**LOC101258105, Polyadenylate-binding protein in Solanum lycopersicum [A0A3Q7FCR4]**

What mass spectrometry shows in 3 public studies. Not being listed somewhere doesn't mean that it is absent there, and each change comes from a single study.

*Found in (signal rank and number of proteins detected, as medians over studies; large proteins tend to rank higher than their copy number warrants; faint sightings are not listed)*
- stamen  #230 of 2100 (1 study)
- leaf  #310 of 2100 (1 study)

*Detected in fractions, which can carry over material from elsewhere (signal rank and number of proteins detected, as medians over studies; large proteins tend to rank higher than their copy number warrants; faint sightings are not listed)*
- phloem exudate  #270 of 1900 (1 study)